## Homo sapiens EFCAB6 (EF-hand calcium-binding domain-containing protein 6)

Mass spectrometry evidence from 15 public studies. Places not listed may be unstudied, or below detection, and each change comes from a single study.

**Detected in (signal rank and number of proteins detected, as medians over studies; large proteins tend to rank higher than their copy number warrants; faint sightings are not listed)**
sperm	#670 of 3300 (8 studies, middle half 570 to 800)
saliva	#450 of 1000 (1 study)
MAST109 cells	#2100 of 8700 (1 study)
Mast97 cells	#2200 of 8700 (1 study)
KCNR cells	#2400 of 8700 (1 study)
transplanted colon organoids	#1800 of 4700 (1 study)
skeletal muscle	#2100 of 5100 (1 study)
bronchoalveolar lavage fluid	#2400 of 4600 (1 study)
colon organoids	#4000 of 7500 (1 study)

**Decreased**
goblet cells vs stem cells — goblet cells of human colon organoids grown in vitro vs stem cells of human colon organoids grown in vitro — 1.6-fold (n=3)
IFN-γ (48 h) vs no IFN-γ, both with PTP4A1 siRNA — human NCI-H1944 lung adenocarcinoma cells — 1.3-fold (n=3)

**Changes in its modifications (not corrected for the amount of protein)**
S1157 phosphorylation (Q5THR3): cisplatin for 24 h vs untreated, V5 control cells — human OVCAR5 ovarian cancer cells — 2.4-fold lower (n=4)